Title: Pseudomonas putida PP_5329 Phosphate-binding protein

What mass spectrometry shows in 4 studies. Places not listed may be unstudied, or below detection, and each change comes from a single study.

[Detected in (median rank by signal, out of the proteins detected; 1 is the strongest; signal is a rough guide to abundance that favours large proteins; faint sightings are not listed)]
cultured cells; rank 1200 of 2600 (4 studies, 98 to 1500)

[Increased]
Pseudomonas putida KT2440 CRISPRi strains engineered for isoprenol production; CRISPRi PP_0368+PP_0528+PP_0812 vs control strain: 2.6-fold (n=3)
Pseudomonas putida KT2440 CRISPRi strains engineered for isoprenol production; CRISPRi PP_0368+PP_0751+PP_0812 vs control strain: 2.1-fold (n=3)
Pseudomonas putida KT2440 CRISPRi strains engineered for isoprenol production; CRISPRi PP_0368+PP_0812+PP_0814 vs control strain: 2-fold (n=3)
Pseudomonas putida KT2440 CRISPRi strains engineered for isoprenol production; CRISPRi PP_0368+PP_0812+PP_0815+PP_2136 vs control strain: 2-fold (n=3); this study has 2 more such comparisons

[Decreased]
Pseudomonas putida KT2440 cells; 0.5 uM PQQ vs DMSO, start-phase culture: 2.4-fold (n=4)
Pseudomonas putida KT2440 cells; 50 uM PQQ vs DMSO, start-phase culture: 4.2-fold (n=4)